== Rpa3 – Replication protein A 14 kDa subunit, Cricetulus griseus ==

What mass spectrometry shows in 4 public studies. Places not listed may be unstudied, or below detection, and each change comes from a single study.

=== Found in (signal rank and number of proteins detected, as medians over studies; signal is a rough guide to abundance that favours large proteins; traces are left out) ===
CHO-K1 cells	#1100 of 4400 (3 studies, 1000 to 1300)
CHO cells	#740 of 1200 (1 study)
CHO-K1GS cells	#1500 of 4700 (1 study)

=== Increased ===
stationary phase (168 h) vs exponential growth phase (96 h) — non-antibody-producing CHO-K1GS cells grown in shake-flask culture — 2.3-fold (n=4)